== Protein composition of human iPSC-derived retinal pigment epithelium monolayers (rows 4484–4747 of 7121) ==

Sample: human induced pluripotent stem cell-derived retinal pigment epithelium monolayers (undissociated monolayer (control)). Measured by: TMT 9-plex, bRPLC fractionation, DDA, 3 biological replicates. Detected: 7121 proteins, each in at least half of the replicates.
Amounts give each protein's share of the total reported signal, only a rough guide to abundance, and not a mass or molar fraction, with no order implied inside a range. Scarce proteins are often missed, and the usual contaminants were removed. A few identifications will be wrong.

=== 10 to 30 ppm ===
- ABCD1 – ATP-binding cassette sub-family D member 1 [P33897]
- ABHD12 – Lysophosphatidylserine lipase ABHD12 [Q8N2K0]
- ABHD4 – (Lyso)-N-acylphosphatidylethanolamine lipase [Q8TB40]
- ACOX3 – Peroxisomal acyl-coenzyme A oxidase 3 [O15254]
- ADO – 2-aminoethanethiol dioxygenase [Q96SZ5]
- AK5 – Adenylate kinase isoenzyme 5 [Q9Y6K8]
- AMFR – E3 ubiquitin-protein ligase AMFR [Q9UKV5]
- ANKIB1 – Ankyrin repeat and IBR domain-containing protein 1 [Q9P2G1]
- ANKS1A – Ankyrin repeat and SAM domain-containing protein 1A [Q92625]
- AP5Z1 – AP-5 complex subunit zeta-1 [O43299]
- APBB1 – Amyloid beta precursor protein binding family B member 1 [O00213]
- APH1A – Gamma-secretase subunit APH-1A [Q96BI3]
- ARHGEF10 – Rho guanine nucleotide exchange factor 10 [O15013]
- ARMC1 – Armadillo repeat-containing protein 1 [Q9NVT9]
- ARMH3 – Armadillo-like helical domain-containing protein 3 [Q5T2E6]
- ARPP19 – cAMP-regulated phosphoprotein 19 [P56211]
- ARRB1 – Beta-arrestin-1 [P49407]
- ATG101 – Autophagy-related protein 101 [Q9BSB4]
- ATG16L1 – Autophagy-related protein 16-1 [Q676U5]
- ATG2B – Autophagy-related protein 2 homolog B [Q96BY7]
- ATG9A – Autophagy-related protein 9A [Q7Z3C6]
- AVEN – Cell death regulator Aven [Q9NQS1]
- BAG4 – BAG family molecular chaperone regulator 4 [O95429]
- BBS7 – BBSome complex member BBS7 [Q8IWZ6]
- BCL10 – B-cell lymphoma/leukemia 10 [O95999]
- BMP7/BMP5 – Bone morphogenetic protein 7 [P18075]
- BRF1 – Transcription factor IIIB 90 kDa subunit [Q92994]
- BRK1 – Protein BRICK1 [Q8WUW1]
- BTN3A3/BTN3A1 – Butyrophilin subfamily 3 member A3 [O00478]
- C11orf68 – UPF0696 protein C11orf68 [Q9H3H3]
- C1orf174 – UPF0688 protein C1orf174 [Q8IYL3]
- C3orf33 – Protein C3orf33 [Q6P1S2]
- C8orf33 – UPF0488 protein C8orf33 [Q9H7E9]
- CCNK – Cyclin-K [O75909]
- CCNT1 – Cyclin-T1 [O60563]
- CDC123 – Translation initiation factor eIF2 assembly protein [O75794]
- CDK4 – Cyclin-dependent kinase 4 [P11802]
- CHCHD1 – Small ribosomal subunit protein mS37 [Q96BP2]
- CHD8 – Chromodomain-helicase-DNA-binding protein 8 [Q9HCK8]
- CIAO2B – Cytosolic iron-sulfur assembly component 2B [Q9Y3D0]
- COL11A1 – Collagen alpha-1(XI) chain [P12107]
- COX7B – Cytochrome c oxidase subunit 7B, mitochondrial [P24311]
- CRABP1 – Cellular retinoic acid-binding protein 1 [P29762]
- CTDSPL2 – CTD small phosphatase-like protein 2 [Q05D32]
- CWC27 – Spliceosome-associated protein CWC27 homolog [Q6UX04]
- CYBRD1 – Plasma membrane ascorbate-dependent reductase CYBRD1 [Q53TN4]
- CYGB – Cytoglobin [Q8WWM9]
- CYTH3 – Cytohesin-3 [O43739]
- D2HGDH – D-2-hydroxyglutarate dehydrogenase, mitochondrial [Q8N465]
- DCAF11 – DDB1- and CUL4-associated factor 11 [Q8TEB1]
- DCP1A – mRNA-decapping enzyme 1A [Q9NPI6]
- DDX19B – ATP-dependent RNA helicase DDX19B [Q9UMR2]
- DENND4A – C-myc promoter-binding protein [Q7Z401]
- DHX32 – Putative pre-mRNA-splicing factor ATP-dependent RNA helicase DHX32 [Q7L7V1]
- DHX38 – Pre-mRNA-splicing factor ATP-dependent RNA helicase PRP16 [Q92620]
- DHX57 – Putative ATP-dependent RNA helicase DHX57 [Q6P158]
- DNAAF10 – Dynein axonemal assembly factor 10 [Q96MX6]
- EDEM3 – ER degradation-enhancing alpha-mannosidase-like protein 3 [Q9BZQ6]
- EEF1A2 – Elongation factor 1-alpha 2 [Q05639]
- EHMT1 – Histone-lysine N-methyltransferase EHMT1 [Q9H9B1]
- EPG5 – Ectopic P granules protein 5 homolog [Q9HCE0]
- ERCC3 – General transcription and DNA repair factor IIH helicase/translocase subunit XPB [P19447]
- EXTL3 – Exostosin-like 3 [O43909]
- FAM98C – Protein FAM98C [Q17RN3]
- FBXL18 – F-box/LRR-repeat protein 18 [Q96ME1]
- FER – Tyrosine-protein kinase Fer [P16591]
- FGD4 – FYVE, RhoGEF and PH domain-containing protein 4 [Q96M96]
- FNBP4 – Formin-binding protein 4 [Q8N3X1]
- FPGT – Fucose-1-phosphate guanylyltransferase [O14772]
- FXYD6 – FXYD domain-containing ion transport regulator 6 [Q9H0Q3]
- GABARAP – Gamma-aminobutyric acid receptor-associated protein [O95166]
- GAS1 – Growth arrest-specific protein 1 [P54826]
- GCLM – Glutamate--cysteine ligase regulatory subunit [P48507]
- GNB4 – Guanine nucleotide-binding protein subunit beta-4 [Q9HAV0]
- GPATCH1 – G patch domain-containing protein 1 [Q9BRR8]
- GPM6B – Neuronal membrane glycoprotein M6-b [Q13491]
- GSTA1/GSTA2 – Glutathione S-transferase A1 [P08263]
- GSTA4 – Glutathione S-transferase A4 [O15217]
- GXYLT1 – Glucoside xylosyltransferase 1 [Q4G148]
- H1-3 – Histone H1.3 [P16402]
- HDAC3 – Histone deacetylase 3 [O15379]
- HMCES – Abasic site processing protein HMCES [Q96FZ2]
- HMGN4 – High mobility group nucleosome-binding domain-containing protein 4 [O00479]
- HPS5 – BLOC-2 complex member HPS5 [Q9UPZ3]
- IGBP1 – Immunoglobulin-binding protein 1 [P78318]
- IGSF3 – Immunoglobulin superfamily member 3 [O75054]
- IL13RA2 – Interleukin-13 receptor subunit alpha-2 [Q14627]
- INA – Alpha-internexin [Q16352]
- INTS3 – Integrator complex subunit 3 [Q68E01]
- ISY1 – Pre-mRNA-splicing factor ISY1 homolog [Q9ULR0]
- ITGA5 – Integrin alpha-5 [P08648]
- ITM2C – Integral membrane protein 2C [Q9NQX7]
- ITPR2 – Inositol 1,4,5-trisphosphate-gated calcium channel ITPR2 [Q14571]
- KCMF1 – E3 ubiquitin-protein ligase KCMF1 [Q9P0J7]
- KDM4B – Lysine-specific demethylase 4B [O94953]
- KEAP1 – Kelch-like ECH-associated protein 1 [Q14145]
- KIAA1191 – Putative monooxygenase p33MONOX [Q96A73]
- KIF1C – Kinesin-like protein KIF1C [O43896]
- KMT2A – Histone-lysine N-methyltransferase 2A [Q03164]
- KPNA3 – Importin subunit alpha-4 [O00505]
- L3MBTL3 – Lethal(3)malignant brain tumor-like protein 3 [Q96JM7]
- LAMC2 – Laminin subunit gamma-2 [Q13753]
- LDLRAP1 – Low density lipoprotein receptor adapter protein 1 [Q5SW96]
- LRCH2 – Leucine-rich repeat and calponin homology domain-containing protein 2 [Q5VUJ6]
- LUC7L – Putative RNA-binding protein Luc7-like 1 [Q9NQ29]
- MALT1 – Mucosa-associated lymphoid tissue lymphoma translocation protein 1 [Q9UDY8]
- MAP3K2 – Mitogen-activated protein kinase kinase kinase 2 [Q9Y2U5]
- MCAM – Cell surface glycoprotein MUC18 [P43121]
- MED16 – Mediator of RNA polymerase II transcription subunit 16 [Q9Y2X0]
- MED27 – Mediator of RNA polymerase II transcription subunit 27 [Q6P2C8]
- MED4 – Mediator of RNA polymerase II transcription subunit 4 [Q9NPJ6]
- MEIS2/MEIS3P1/MEIS3 – Homeobox protein Meis2 [O14770]
- MGLL – Monoglyceride lipase [Q99685]
- MIGA1 – Mitoguardin 1 [Q8NAN2]
- MREG – Melanoregulin [Q8N565]
- MRPL10 – Large ribosomal subunit protein uL10m [Q7Z7H8]
- MRPL14 – Large ribosomal subunit protein uL14m [Q6P1L8]
- MRPL16 – Large ribosomal subunit protein uL16m [Q9NX20]
- MRPL23 – Large ribosomal subunit protein uL23m [Q16540]
- MRPL3 – Large ribosomal subunit protein uL3m [P09001]
- MRPL30 – Large ribosomal subunit protein uL30m [Q8TCC3]
- MRPL32 – Large ribosomal subunit protein bL32m [Q9BYC8]
- MRPL40 – Large ribosomal subunit protein mL40 [Q9NQ50]
- MTMR10 – Myotubularin-related protein 10 [Q9NXD2]
- MTRR – Methionine synthase reductase [Q9UBK8]
- MYO5B – Unconventional myosin-Vb [Q9ULV0]
- MZT2B/MZT2A – Mitotic-spindle organizing protein 2B [Q6NZ67]
- NCAPD2 – Condensin complex subunit 1 [Q15021]
- NCAPG – Condensin complex subunit 3 [Q9BPX3]
- NCOR1 – Nuclear receptor corepressor 1 [O75376]
- NDE1 – Nuclear distribution protein nudE homolog 1 [Q9NXR1]
- NEBL – Nebulette [O76041]
- NECAP1 – Adaptin ear-binding coat-associated protein 1 [Q8NC96]
- NEIL2 – Endonuclease 8-like 2 [Q969S2]
- NEK1 – Serine/threonine-protein kinase Nek1 [Q96PY6]
- NELL2 – Protein kinase C-binding protein NELL2 [Q99435]
- NFYA – Nuclear transcription factor Y subunit alpha [P23511]
- NFYC – Nuclear transcription factor Y subunit gamma [Q13952]
- NGLY1 – Peptide-N(4)-(N-acetyl-beta-glucosaminyl)asparagine amidase [Q96IV0]
- NOA1 – Nitric oxide-associated protein 1 [Q8NC60]
- NOCT – Nocturnin [Q9UK39]
- NOL10 – Nucleolar protein 10 [Q9BSC4]
- NOL3 – Nucleolar protein 3 [O60936]
- NOSIP – Nitric oxide synthase-interacting protein [Q9Y314]
- NSRP1 – Nuclear speckle splicing regulatory protein 1 [Q9H0G5]
- NUDT16 – U8 snoRNA-decapping enzyme [Q96DE0]
- ODF2 – Outer dense fiber protein 2 [Q5BJF6]
- OSBPL11 – Oxysterol-binding protein-related protein 11 [Q9BXB4]
- OSCP1 – Protein OSCP1 [Q8WVF1]
- OTUD7B – OTU domain-containing protein 7B [Q6GQQ9]
- OVCA2 – Esterase OVCA2 [Q8WZ82]
- PARD3B – Partitioning defective 3 homolog B [Q8TEW8]
- PGAP1 – GPI inositol-deacylase [Q75T13]
- PIGG – GPI ethanolamine phosphate transferase 2, catalytic subunit [Q5H8A4]
- PIGH – Phosphatidylinositol N-acetylglucosaminyltransferase subunit H [Q14442]
- PITPNC1 – Cytoplasmic phosphatidylinositol transfer protein 1 [Q9UKF7]
- PLA2G15 – Lysosomal phospholipase A and acyltransferase [Q8NCC3]
- PLEKHA5 – Pleckstrin homology domain-containing family A member 5 [Q9HAU0]
- PLEKHB2 – Pleckstrin homology domain-containing family B member 2 [Q96CS7]
- POLD1 – DNA polymerase delta catalytic subunit [P28340]
- POLD2 – DNA polymerase delta subunit 2 [P49005]
- POLD3 – DNA polymerase delta subunit 3 [Q15054]
- POLG – DNA polymerase subunit gamma-1 [P54098]
- POM121C/POM121 – Nuclear envelope pore membrane protein POM 121C [A8CG34]
- PPIE – Peptidyl-prolyl cis-trans isomerase E [Q9UNP9]
- PPP1R13L – RelA-associated inhibitor [Q8WUF5]
- PPP2R5C – Serine/threonine-protein phosphatase 2A 56 kDa regulatory subunit gamma isoform [Q13362]
- PRDM16 – Histone-lysine N-methyltransferase PRDM16 [Q9HAZ2]
- PRKCB – Protein kinase C beta type [P05771]
- PRKG1 – cGMP-dependent protein kinase 1 [Q13976]
- PRPF39 – Pre-mRNA-processing factor 39 [Q86UA1]
- PSMB8 – Proteasome subunit beta type-8 [P28062]
- PSMG1 – Proteasome assembly chaperone 1 [O95456]
- PTPN2 – Tyrosine-protein phosphatase non-receptor type 2 [P17706]
- PYROXD1 – Pyridine nucleotide-disulfide oxidoreductase domain-containing protein 1 [Q8WU10]
- QSOX2 – Sulfhydryl oxidase 2 [Q6ZRP7]
- RAB43 – Ras-related protein Rab-43 [Q86YS6]
- RABGGTB – Geranylgeranyl transferase type-2 subunit beta [P53611]
- RALBP1 – RalA-binding protein 1 [Q15311]
- RANBP6 – Ran-binding protein 6 [O60518]
- RBM5 – RNA-binding protein 5 [P52756]
- RBPMS – RNA-binding protein with multiple splicing [Q93062]
- RETSAT – All-trans-retinol 13,14-reductase [Q6NUM9]
- RFC3 – Replication factor C subunit 3 [P40938]
- RFC5 – Replication factor C subunit 5 [P40937]
- RFLNB – Refilin-B [Q8N5W9]
- RFX1 – MHC class II regulatory factor RFX1 [P22670]
- RIMOC1 – RAB7A-interacting MON1-CCZ1 complex subunit 1 [A6NDU8]
- RIOK3 – Serine/threonine-protein kinase RIO3 [O14730]
- RIOX1 – Ribosomal oxygenase 1 [Q9H6W3]
- RNF167 – E3 ubiquitin-protein ligase RNF167 [Q9H6Y7]
- RPP40 – Ribonuclease P protein subunit p40 [O75818]
- RSBN1 – Lysine-specific demethylase 9 [Q5VWQ0]
- RSRC2 – Arginine/serine-rich coiled-coil protein 2 [Q7L4I2]
- SDE2 – Splicing regulator SDE2 [Q6IQ49]
- SEC14L1 – SEC14-like protein 1 [Q92503]
- SEC24D – Protein transport protein Sec24D [O94855]
- SERPINA3 – Alpha-1-antichymotrypsin [P01011]
- SETMAR – Histone-lysine N-methyltransferase SETMAR [Q53H47]
- SF3B5 – Splicing factor 3B subunit 5 [Q9BWJ5]
- SFSWAP – Splicing factor, suppressor of white-apricot homolog [Q12872]
- SGCD – Delta-sarcoglycan [Q92629]
- SGCE – Epsilon-sarcoglycan [O43556]
- SH3BGRL2 – SH3 domain-binding glutamic acid-rich-like protein 2 [Q9UJC5]
- SIRT3 – NAD-dependent protein deacetylase sirtuin-3, mitochondrial [Q9NTG7]
- SLC12A7 – Solute carrier family 12 member 7 [Q9Y666]
- SLC38A7 – Sodium-coupled neutral amino acid transporter 7 [Q9NVC3]
- SLC38A9 – Neutral amino acid transporter 9 [Q8NBW4]
- SLC39A14 – Metal cation symporter ZIP14 [Q15043]
- SLC4A10/SLC4A8 – Sodium-driven chloride bicarbonate exchanger [Q6U841]
- SLC9A6 – Sodium/hydrogen exchanger 6 [Q92581]
- SMARCAD1 – SWI/SNF-related matrix-associated actin-dependent regulator of chromatin subfamily A containing DEAD/H box 1 [Q9H4L7]
- SMARCD3 – SWI/SNF-related matrix-associated actin-dependent regulator of chromatin subfamily D member 3 [Q6STE5]
- SMG9 – Nonsense-mediated mRNA decay factor SMG9 [Q9H0W8]
- SOX9 – Transcription factor SOX-9 [P48436]
- SPNS2 – Sphingosine-1-phosphate transporter SPNS2 [Q8IVW8]
- SREBF2 – Sterol regulatory element-binding protein 2 [Q12772]
- STK38 – Serine/threonine-protein kinase 38 [Q15208]
- STS – Steryl-sulfatase [P08842]
- STX3 – Syntaxin-3 [Q13277]
- SULT1C2 – Sulfotransferase 1C2 [O00338]
- SYNPO – Synaptopodin [Q8N3V7]
- SYT1 – Synaptotagmin-1 [P21579]
- TAF6 – Transcription initiation factor TFIID subunit 6 [P49848]
- TAOK3 – Serine/threonine-protein kinase TAO3 [Q9H2K8]
- TBC1D10B – TBC1 domain family member 10B [Q4KMP7]
- TBC1D7 – TBC1 domain family member 7 [Q9P0N9]
- TDRD7 – Tudor domain-containing protein 7 [Q8NHU6]
- TENM2 – Teneurin-2 [Q9NT68]
- TFIP11 – Tuftelin-interacting protein 11 [Q9UBB9]
- TMEM143 – Transmembrane protein 143 [Q96AN5]
- TMEM263 – Transmembrane protein 263 [Q8WUH6]
- TMT1B – Thiol S-methyltransferase TMT1B [Q6UX53]
- TNNT3 – Troponin T, fast skeletal muscle [P45378]
- TOM1L1 – TOM1-like protein 1 [O75674]
- TRAPPC9 – Trafficking protein particle complex subunit 9 [Q96Q05]
- TRIM2 – Tripartite motif-containing protein 2 [Q9C040]
- TRIM22 – E3 ubiquitin-protein ligase TRIM22 [Q8IYM9]
- TRIM32 – E3 ubiquitin-protein ligase TRIM32 [Q13049]
- TRIM5 – Tripartite motif-containing protein 5 [Q9C035]
- TRIO – Triple functional domain protein [O75962]
- TRMT5 – tRNA (guanine(37)-N(1))-methyltransferase [Q32P41]
- TRMT6 – tRNA (adenine(58)-N(1))-methyltransferase non-catalytic subunit TRM6 [Q9UJA5]
- TTC28 – Tetratricopeptide repeat protein 28 [Q96AY4]
- TTI1 – TELO2-interacting protein 1 homolog [O43156]
- TTYH3 – Protein tweety homolog 3 [Q9C0H2]
- UBE2Q1 – Ubiquitin-conjugating enzyme E2 Q1 [Q7Z7E8]
- UQCC1 – Ubiquinol-cytochrome c reductase complex assembly factor 1 [Q9NVA1]
- USP38 – Ubiquitin carboxyl-terminal hydrolase 38 [Q8NB14]
- USP4 – Ubiquitin carboxyl-terminal hydrolase 4 [Q13107]
- USP8 – Ubiquitin carboxyl-terminal hydrolase 8 [P40818]
- VAV2 – Guanine nucleotide exchange factor VAV2 [P52735]
- VEGFA – Vascular endothelial growth factor A, long form [P15692]
- VMA12 – Vacuolar ATPase assembly protein VMA12 [Q8N511]
- WDR24 – GATOR2 complex protein WDR24 [Q96S15]
- WDSUB1 – WD repeat, SAM and U-box domain-containing protein 1 [Q8N9V3]
- XXYLT1 – Xyloside xylosyltransferase 1 [Q8NBI6]
- ZC3H13 – Zinc finger CCCH domain-containing protein 13 [Q5T200]
- ZCCHC17 – Zinc finger CCHC domain-containing protein 17 [Q9NP64]
- ZCCHC8 – Zinc finger CCHC domain-containing protein 8 [Q6NZY4]
- ZFYVE1 – Zinc finger FYVE domain-containing protein 1 [Q9HBF4]
- ZNF346 – Zinc finger protein 346 [Q9UL40]
- ZNF629 – Zinc finger protein 629 [Q9UEG4]
- ZNF644 – Zinc finger protein 644 [Q9H582]